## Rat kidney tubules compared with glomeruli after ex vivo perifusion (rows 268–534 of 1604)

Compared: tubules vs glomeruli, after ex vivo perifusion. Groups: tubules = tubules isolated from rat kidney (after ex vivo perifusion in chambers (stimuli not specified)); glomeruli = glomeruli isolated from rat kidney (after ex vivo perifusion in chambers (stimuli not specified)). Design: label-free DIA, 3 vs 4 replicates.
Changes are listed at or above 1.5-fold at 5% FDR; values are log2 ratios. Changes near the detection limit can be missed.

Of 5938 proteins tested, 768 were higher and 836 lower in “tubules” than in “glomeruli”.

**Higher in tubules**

| gene | protein | log2 ratio | same direction in |
| --- | --- | --- | --- |
| Crym | Ketimine reductase mu-crystallin | +2.5 | 3/3 |
| Cyp2s1 | Cytochrome P450 | +2.5 | 3/3 |
| Basp1 | Brain acid soluble protein 1 | +2.5 | 3/3 |
| Npc2 | NPC intracellular cholesterol transporter 2 | +2.5 | 3/3 |
| Ppm1k | Protein phosphatase Mn(2+)-dependent 1K | +2.5 | 3/3 |
| Papss2 | 3'-phosphoadenosine 5'-phosphosulfate synthase 2 | +2.5 | 3/3 |
| Pfkp | ATP-dependent 6-phosphofructokinase, platelet type | +2.5 | 3/3 |
| Bdh2 | Dehydrogenase/reductase SDR family member 6 | +2.5 | 3/3 |
| Stx3 | Syntaxin-3 | +2.4 | 3/3 |
| Aldh8a1 | Aldehyde dehydrogenase 8 family, member A1 | +2.4 | 3/3 |
| Aldh1a1 | Aldehyde dehydrogenase 1A1 | +2.4 | 3/3 |
| Hgd | Homogentisate 1,2-dioxygenase | +2.4 | 3/3 |
| Gsta1 | Glutathione S-transferase alpha-1 | +2.4 | 3/3 |
| Dennd4b | DENN domain containing 4B | +2.4 | 2/2 |
| Ass1 | Argininosuccinate synthase | +2.4 | 3/3 |
| Akr7a3 | Aldo-keto reductase family 7 member A3 | +2.4 | 3/3 |
| Ggh | Gamma-glutamyl hydrolase | +2.4 | 3/3 |
| Kbtbd11 | Kelch repeat and BTB domain containing 11 | +2.4 | 3/3 |
| Miox | Inositol oxygenase | +2.4 | 3/3 |
| Cpt1b | Carnitine O-palmitoyltransferase 1, muscle isoform | +2.4 | 3/3 |
| Qprt | Nicotinate-nucleotide pyrophosphorylase [carboxylating] | +2.4 | 3/3 |
| Gba3 | Glucosylceramidase beta 3 | +2.4 | 3/3 |
| A0JPQ1 | Uncharacterized protein C7orf57 homolog | +2.4 | 3/3 |
| Mthfr | Methylenetetrahydrofolate reductase | +2.4 | 3/3 |
| Aldh1l1 | Cytosolic 10-formyltetrahydrofolate dehydrogenase | +2.4 | 3/3 |
| Galm | Galactose mutarotase | +2.4 | 3/3 |
| Dpys | Dihydropyrimidinase | +2.3 | 3/3 |
| Shpk | Sedoheptulokinase | +2.3 | 3/3 |
| Glul | Glutamine synthetase | +2.3 | 3/3 |
| Akr1c13 | Aldo-keto reductase family 1, member C13 | +2.3 | 3/3 |
| Bcl2l1 | Bcl-2-like protein 1 | +2.3 | 3/3 |
| Kynu | Kynureninase | +2.3 | 3/3 |
| AABR07011698.1 | phosphoserine transaminase | +2.3 | 3/3 |
| Hykk | Hydroxylysine kinase | +2.3 | 3/3 |
| Uap1l1 | UDP-N-acetylglucosamine pyrophosphorylase 1 like 1 | +2.3 | 3/3 |
| Acy3 | N-acyl-aromatic-L-amino acid amidohydrolase (carboxylate-forming) | +2.3 | 3/3 |
| Larp4 | La ribonucleoprotein 4 | +2.3 | 3/3 |
| Serpinf1 | Serpin family F member 1 | +2.3 | 3/3 |
| Hook1 | Hook microtubule-tethering protein 1 | +2.3 | 3/3 |
| Smim26 | Small integral membrane protein 26 | +2.3 | 3/3 |
| As3mt | Arsenite methyltransferase | +2.3 | 3/3 |
| Slc22a12 | Solute carrier family 22 member 12 | +2.3 | 3/3 |
| Hao2 | 2-Hydroxyacid oxidase 2 | +2.3 | 3/3 |
| Gm2a | Ganglioside GM2 activator | +2.3 | 3/3 |
| Scpep1 | Retinoid-inducible serine carboxypeptidase | +2.2 | 3/3 |
| Slc12a3 | Solute carrier family 12 member 3 | +2.2 | 3/3 |
| Oga | Protein O-GlcNAcase | +2.2 | 3/3 |
| Ociad2 | OCIA domain containing 2 | +2.2 | 3/3 |
| Tmem72 | Transmembrane protein 72 | +2.2 | 3/3 |
| Aldob | Fructose-bisphosphate aldolase B | +2.2 | 3/3 |
| Mgme1 | Mitochondrial genome maintenance exonuclease 1 | +2.2 | 3/3 |
| Atpaf1 | ATP synthase mitochondrial F1 complex assembly factor 1 | +2.2 | 3/3 |
| Dhfr | Dihydrofolate reductase | +2.2 | 3/3 |
| Mcl1 | Induced myeloid leukemia cell differentiation protein Mcl-1 homolog | +2.2 | 3/3 |
| Tuba4a | Tubulin alpha-4A chain | +2.1 | 3/3 |
| Haao | 3-hydroxyanthranilate 3,4-dioxygenase | +2.1 | 3/3 |
| Gclm | Glutamate--cysteine ligase regulatory subunit | +2.1 | 3/3 |
| Gstt3 | glutathione transferase | +2.1 | 3/3 |
| Gas2 | Growth arrest-specific 2 | +2.1 | 3/3 |
| Rida | 2-iminobutanoate/2-iminopropanoate deaminase | +2.1 | 3/3 |
| Cobll1 | Cordon-bleu WH2 repeat protein-like 1 | +2.1 | 3/3 |
| Pklr | Pyruvate kinase PKLR | +2.1 | 3/3 |
| Coasy | Coenzyme A synthase | +2.1 | 3/3 |
| Abhd14b | Putative protein-lysine deacylase ABHD14B | +2.1 | 3/3 |
| Ddx19a | RNA helicase | +2.1 | 3/3 |
| Naprt | Nicotinate phosphoribosyltransferase | +2.1 | 3/3 |
| Palm3 | Interleukin 27 receptor subunit alpha | +2.1 | 3/3 |
| Gipc2 | PDZ domain-containing protein GIPC2 | +2.1 | 3/3 |
| Vill | Villin-like | +2.1 | 3/3 |
| Ttc36 | Tetratricopeptide repeat protein 36 | +2.1 | 3/3 |
| Ttc39b | Tetratricopeptide repeat protein 39B | +2.1 | 3/3 |
| Lgals2 | Galectin-2 | +2.1 | 3/3 |
| Umps | Uridine 5'-monophosphate synthase | +2.1 | 3/3 |
| C1h19orf12 | Similar to CG3740-PA | +2.1 | 3/3 |
| Aspdh | Aspartate dehydrogenase domain-containing protein | +2.1 | 3/3 |
| Calml4 | Calmodulin-like 4 | +2.1 | 3/3 |
| Fggy | FGGY carbohydrate kinase domain containing | +2.1 | 3/3 |
| Atp6v0d2 | V-type proton ATPase subunit d 2 | +2.1 | 3/3 |
| Slc29a3 | Equilibrative nucleoside transporter 3 | +2.1 | 3/3 |
| Acad11 | Acyl-CoA dehydrogenase family member 11 | +2.1 | 3/3 |
| Nipsnap1 | Nipsnap homolog 1 | +2.1 | 3/3 |
| Xylb | Xylulose kinase | +2.1 | 3/3 |
| Ugdh | UDP-glucose 6-dehydrogenase | +2.1 | 3/3 |
| Hsd11b2 | 11-beta-hydroxysteroid dehydrogenase type 2 | +2.1 | 3/3 |
| Gk | Glycerol kinase | +2.0 | 3/3 |
| Mthfd1 | C-1-tetrahydrofolate synthase, cytoplasmic | +2.0 | 3/3 |
| Miga2 | Mitoguardin 2 | +2.0 | 3/3 |
| Atp5f1e | ATP synthase F(1) complex subunit epsilon, mitochondrial | +2.0 | 3/3 |
| Mep1a | Meprin A subunit alpha | +2.0 | 3/3 |
| Lypla1 | Acyl-protein thioesterase 1 | +2.0 | 3/3 |
| Ptgr1 | Prostaglandin reductase 1 | +2.0 | 3/3 |
| Ckmt1 | Creatine kinase U-type, mitochondrial | +2.0 | 3/3 |
| Scin | Scinderin | +2.0 | 3/3 |
| Dmtn | Dematin actin binding protein | +2.0 | 3/3 |
| Cpped1 | Serine/threonine-protein phosphatase CPPED1 | +2.0 | 3/3 |
| Pigo | GPI ethanolamine phosphate transferase 3 | +2.0 | 3/3 |
| Ptcd3 | Small ribosomal subunit protein mS39 | +2.0 | 3/3 |
| Pex13 | Peroxisomal membrane protein PEX13 | +2.0 | 3/3 |
| Acmsd | 2-amino-3-carboxymuconate-6-semialdehyde decarboxylase | +2.0 | 3/3 |
| Sestd1 | SEC14 and spectrin domain containing 1 | +2.0 | 3/3 |
| Afmid | Kynurenine formamidase | +2.0 | 3/3 |
| Ehhadh | Peroxisomal bifunctional enzyme | +2.0 | 3/3 |
| Ppif | Peptidyl-prolyl cis-trans isomerase F, mitochondrial | +2.0 | 3/3 |
| Gc | Vitamin D-binding protein | +2.0 | 3/3 |
| Rbp1 | Retinol-binding protein 1 | +2.0 | 3/3 |
| Shmt1 | Serine hydroxymethyltransferase | +2.0 | 3/3 |
| Acy1a | Aminoacylase-1A | +2.0 | 3/3 |
| AKR1C3l1 | Aldo-keto reductase family 1 member C3-like 1 | +2.0 | 3/3 |
| Ush1c | USH1 protein network component harmonin | +2.0 | 3/3 |
| Fmc1 | Protein FMC1 homolog | +2.0 | 3/3 |
| Gnpda1 | Glucosamine-6-phosphate isomerase | +2.0 | 3/3 |
| Adap2 | Arf-GAP with dual PH domain-containing protein 2 | +2.0 | 3/3 |
| Fabp3 | Fatty acid-binding protein, heart | +2.0 | 3/3 |
| Amn | Protein amnionless | +2.0 | 3/3 |
| Pnpo | Pyridoxine-5'-phosphate oxidase | +2.0 | 3/3 |
| Hexa | Beta-hexosaminidase subunit alpha | +2.0 | 3/3 |
| Nudcd3 | NudC domain containing 3 | +2.0 | 3/3 |
| Bloc1s3 | Biogenesis of lysosome-related organelles complex 1 subunit 3 | +2.0 | 3/3 |
| Q5U2Q3 | Ester hydrolase C11orf54 homolog | +1.9 | 3/3 |
| Pdzk1ip1 | PDZK1-interacting protein 1 | +1.9 | 3/3 |
| Acot1 | Acyl-coenzyme A thioesterase 1 | +1.9 | 3/3 |
| Nudt4 | Diphosphoinositol polyphosphate phosphohydrolase 2 | +1.9 | 3/3 |
| Acsm3 | Acyl-coenzyme A synthetase ACSM3, mitochondrial | +1.9 | 3/3 |
| Pdf | Peptide deformylase | +1.9 | 3/3 |
| Cdhr5 | Cadherin-related family member 5 | +1.9 | 3/3 |
| Hadh | Hydroxyacyl-coenzyme A dehydrogenase, mitochondrial | +1.9 | 3/3 |
| Atp6v1c2 | V-type proton ATPase subunit C 2 | +1.9 | 3/3 |
| Misp3 | MISP family member 3 | +1.9 | 3/3 |
| Rmdn3 | Regulator of microtubule dynamics protein 3 | +1.9 | 3/3 |
| Chchd3 | Coiled-coil-helix-coiled-coil-helix domain containing 3 | +1.9 | 3/3 |
| Lrrc9 | Leucine rich repeat containing 9 | +1.9 | 3/3 |
| Gss | Glutathione synthetase | +1.9 | 3/3 |
| Ggct | Gamma-glutamyl cyclotransferase | +1.9 | 3/3 |
| Pdk2 | [Pyruvate dehydrogenase (acetyl-transferring)] kinase isozyme 2, mitochondrial | +1.9 | 3/3 |

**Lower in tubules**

| gene | name | log2 ratio | same direction in |
| --- | --- | --- | --- |
| Tgfbr2 | TGF-beta receptor type-2 | -3.6 | 3/3 |
| Hspg2 | Heparan sulfate proteoglycan 2 | -3.6 | 3/3 |
| Kirrel1 | Kin of IRRE-like protein 1 | -3.5 | 3/3 |
| Gimap8 | GTPase IMAP family member 8 | -3.5 | 3/3 |
| Thsd7a | Thrombospondin type 1 domain containing 7A | -3.5 | 3/3 |
| Ddn | Dendrin | -3.5 | 3/3 |
| Ror1 | Receptor tyrosine kinase-like orphan receptor 1 | -3.5 | 2/2 |
| C13h1orf21 | Similar to RIKEN cDNA 1700025G04 gene | -3.5 | 2/2 |
| Slc44a2 | Choline transporter-like protein 2 | -3.5 | 3/3 |
| Afap1l1 | Actin filament-associated protein 1-like 1 | -3.5 | 2/2 |
| Mug1 | Murinoglobulin-1 | -3.5 | 3/3 |
| Rapgef3 | Rap guanine nucleotide exchange factor 3 | -3.5 | 3/3 |
| Itgb3 | Integrin beta-3 | -3.4 | 3/3 |
| Uba7 | Ubiquitin-like modifier activating enzyme 7 | -3.4 | 2/2 |
| Zc3h13 | Zinc finger CCCH type containing 13 | -3.4 | 2/2 |
| Itgb2 | Integrin beta | -3.4 | 3/3 |
| Vcam1 | Vascular cell adhesion protein 1 | -3.4 | 2/2 |
| Calhm2 | Calcium homeostasis modulator protein 2 | -3.4 | 2/2 |
| S100a16 | S100 calcium binding protein A16 | -3.4 | 3/3 |
| Epb42 | Erythrocyte membrane protein band 4.2 | -3.4 | 2/2 |
| Angptl3 | Angiopoietin-like 3 | -3.3 | 3/3 |
| Tmod2 | Tropomodulin-2 | -3.3 | 3/3 |
| Lama3 | Laminin subunit alpha 3 | -3.3 | 3/3 |
| Cd200 | OX-2 membrane glycoprotein | -3.3 | 3/3 |
| Ptpro | protein-tyrosine-phosphatase | -3.3 | 3/3 |
| Plat | Tissue-type plasminogen activator | -3.3 | 3/3 |
| Itgb5 | Integrin beta | -3.3 | 3/3 |
| Sptb | Spectrin beta chain | -3.3 | 3/3 |
| Tp53i11 | Tumor protein p53-inducible protein 11 | -3.3 | 2/2 |
| Casc3 | Protein CASC3 | -3.3 | 2/2 |
| Llgl1 | Lethal(2) giant larvae protein homolog 1 | -3.2 | 3/3 |
| Itm2c | Integral membrane protein 2C | -3.2 | 2/2 |
| Plxna2 | Plexin A2 | -3.2 | 2/2 |
| Ptk7 | Protein tyrosine kinase 7 | -3.2 | 3/3 |
| Lifr | Leukemia inhibitory factor receptor | -3.2 | 3/3 |
| Arsl | Arylsulfatase E | -3.2 | 2/2 |
| Ccbe1 | Collagen and calcium binding EGF domains 1 | -3.2 | 3/3 |
| Kdr | Vascular endothelial growth factor receptor 2 | -3.2 | 2/2 |
| C4b | Complement C4B (Chido blood group) | -3.2 | 3/3 |
| Rftn1 | Raftlin lipid raft linker 1 | -3.2 | 3/3 |
| Flt1 | Vascular endothelial growth factor receptor 1 | -3.2 | 3/3 |
| Npr3 | Atrial natriuretic peptide receptor 3 | -3.2 | 3/3 |
| Ighm | Immunoglobulin heavy constant epsilon | -3.1 | 3/3 |
| Cemip2 | hyaluronoglucosaminidase | -3.1 | 3/3 |
| Rapgef2 | Rap guanine nucleotide exchange factor 2 | -3.1 | 3/3 |
| Efemp1 | EGF-containing fibulin-like extracellular matrix protein 1 | -3.1 | 3/3 |
| Nod1 | Nucleotide-binding oligomerization domain containing 1 | -3.1 | 2/2 |
| Mbl1 | Mannose-binding protein A | -3.1 | 3/3 |
| Gimap9 | GIMAP9 | -3.1 | 2/2 |
| Hyal2 | Hyaluronidase-2 | -3.1 | 2/2 |
| Psmb9 | Proteasome subunit beta type-9 | -3.1 | 3/3 |
| Spta1 | Spectrin, alpha, erythrocytic 1 | -3.1 | 3/3 |
| Aebp1 | Adipocyte enhancer-binding protein 1 | -3.1 | 2/2 |
| Fbn1 | Fibrillin 1 | -3.1 | 3/3 |
| Pde3a | cGMP-inhibited 3',5'-cyclic phosphodiesterase 3A | -3.1 | 3/3 |
| Kctd12b | Similar to potassium channel tetramerisation domain containing 12b | -3.1 | 2/2 |
| Cfh | Complement factor H | -3.0 | 3/3 |
| Mfge8 | Lactadherin | -3.0 | 3/3 |
| Eloa | Elongin-A | -3.0 | 3/3 |
| Cdh11 | Cadherin 11 | -3.0 | 2/2 |
| Specc1 | Sperm antigen with calponin homology and coiled-coil domains 1 | -3.0 | 3/3 |
| Ecm1 | Extracellular matrix protein 1 | -3.0 | 3/3 |
| Inf2 | Inverted formin 2 | -3.0 | 3/3 |
| Fkbp10 | peptidylprolyl isomerase | -3.0 | 2/2 |
| Bgn | Biglycan | -3.0 | 3/3 |
| Tor3a | Torsin-3A | -3.0 | 2/2 |
| Ccdc86 | Coiled-coil domain-containing protein 86 | -3.0 | 2/2 |
| Ndufa4l2 | NDUFA4, mitochondrial complex associated like 2 | -3.0 | 2/2 |
| F2 | Prothrombin | -3.0 | 3/3 |
| Itga9 | Integrin subunit alpha 9 | -3.0 | 3/3 |
| Thy1 | Thy-1 membrane glycoprotein | -3.0 | 3/3 |
| Meis2 | Meis homeobox 2 | -3.0 | 2/2 |
| Itga8 | Integrin subunit alpha 8 | -3.0 | 3/3 |
| Jchain | Joining chain of multimeric IgA and IgM | -3.0 | 3/3 |
| Osmr | Oncostatin-M-specific receptor subunit beta | -3.0 | 3/3 |
| Ly6c | Ly6-C antigen | -3.0 | 3/3 |
| Gnpda2 | Glucosamine-6-phosphate isomerase | -3.0 | 2/2 |
| Dpyd | Dihydropyrimidine dehydrogenase [NADP(+)] | -2.9 | 3/3 |
| Neo1 | Neogenin | -2.9 | 2/2 |
| Fli1 | Fli-1 proto-oncogene, ETS transcription factor | -2.9 | 3/3 |
| Eng | Endoglin | -2.9 | 3/3 |
| Lama4 | Laminin subunit alpha 4 | -2.9 | 3/3 |
| Itga3 | Integrin alpha 3 variant A | -2.9 | 3/3 |
| Arhgap31 | Rho GTPase activating protein 31 | -2.9 | 3/3 |
| Rfc5 | Replication factor C subunit 5 | -2.9 | 3/3 |
| Fgd5 | FYVE, RhoGEF and PH domain containing 5 | -2.9 | 3/3 |
| Dcn | Decorin | -2.9 | 3/3 |
| Gimap5 | GTPase IMAP family member 5 | -2.9 | 2/2 |
| Myzap | Myocardial zonula adherens protein | -2.9 | 2/2 |
| Slc27a3 | long-chain-fatty-acid--CoA ligase | -2.9 | 2/2 |
| Lamb2 | Laminin subunit beta-2 | -2.9 | 3/3 |
| Lrp1 | Prolow-density lipoprotein receptor-related protein 1 | -2.9 | 3/3 |
| Coro2b | Coronin | -2.9 | 3/3 |
| Egflam | Pikachurin | -2.8 | 2/2 |
| Plxnd1 | Plexin D1 | -2.8 | 3/3 |
| Tppp | Tubulin polymerization-promoting protein | -2.8 | 3/3 |
| Tspan5 | Tetraspanin-5 | -2.8 | 3/3 |
| Ston1 | Stonin-1 | -2.8 | 3/3 |
| Zeb1 | Zinc finger E-box-binding homeobox 1 | -2.8 | 2/2 |
| Tbc1d2b | TBC1 domain family, member 2B | -2.8 | 3/3 |
| Wdr33 | WD repeat domain 33 | -2.8 | 2/2 |
| Jak1 | Tyrosine-protein kinase | -2.8 | 3/3 |
| Gpx3 | Glutathione peroxidase 3 | -2.8 | 3/3 |
| Eva1b | Eva-1 homolog B | -2.8 | 3/3 |
| Wdr44 | WD repeat-containing protein 44 | -2.8 | 3/3 |
| Tgfbi | Transforming growth factor-beta-induced protein ig-h3 | -2.8 | 3/3 |
| Bicd2 | BICD cargo adaptor 2 | -2.8 | 3/3 |
| Irgm | Immunity-related GTPase family M protein | -2.8 | 3/3 |
| Ago3 | Protein argonaute-3 | -2.8 | 3/3 |
| Osbpl5 | Oxysterol-binding protein | -2.8 | 3/3 |
| Slco2a1 | Solute carrier organic anion transporter family member 2A1 | -2.7 | 3/3 |
| Tmem88 | Transmembrane protein 88 | -2.7 | 3/3 |
| Rbms2 | RNA binding motif, single stranded interacting protein 2 | -2.7 | 3/3 |
| Htra1 | Serine protease HTRA1 | -2.7 | 3/3 |
| Snx33 | Sorting nexin | -2.7 | 3/3 |
| Nck2 | Cytoplasmic protein | -2.7 | 3/3 |
| Pde1b | Dual specificity calcium/calmodulin-dependent 3',5'-cyclic nucleotide phosphodiesterase 1B | -2.7 | 2/2 |
| Jcad | Junctional cadherin 5 associated | -2.7 | 3/3 |
| Strn | Striatin | -2.7 | 3/3 |
| Lama2 | Laminin subunit alpha 2 | -2.7 | 3/3 |
| Podxl | Podocalyxin | -2.7 | 3/3 |
| Nectin2 | Nectin cell adhesion molecule 2 | -2.7 | 3/3 |
| Synpo | Synaptopodin | -2.7 | 3/3 |
| Efnb1 | Ephrin-B1 | -2.7 | 3/3 |
| Myof | Myoferlin | -2.7 | 3/3 |
| Piezo1 | Piezo-type mechanosensitive ion channel component 1 | -2.7 | 3/3 |
| Map1b | Microtubule-associated protein 1B | -2.6 | 3/3 |
| P4ha2 | procollagen-proline 4-dioxygenase | -2.6 | 3/3 |
| Gmfg | Glia maturation factor gamma | -2.6 | 3/3 |
| Pald1 | Paladin | -2.6 | 3/3 |
| Syne1 | Spectrin repeat containing nuclear envelope protein 1 | -2.6 | 3/3 |
| Cpne8 | Copine 8 | -2.6 | 3/3 |
| Tinagl1 | Tubulointerstitial nephritis antigen-like | -2.6 | 3/3 |